**hltf (Helicase-like transcription factor), Danio rerio [A0A2R8Q5J1]**

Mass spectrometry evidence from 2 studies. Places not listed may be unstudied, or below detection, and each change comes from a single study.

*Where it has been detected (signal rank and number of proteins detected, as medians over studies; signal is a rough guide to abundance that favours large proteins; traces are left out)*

  sperm | #1700 of 4700 (1 study)

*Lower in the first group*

  day 28 (late stationary phase) vs day 4 (early exponential phase) — zebrafish PAC2 embryonic cell line cultured cells — 1.9× (n=3)
  day 18 (early stationary phase) vs day 7 (mid-exponential phase) — zebrafish PAC2 embryonic cell line cultured cells — 1.7× (n=3)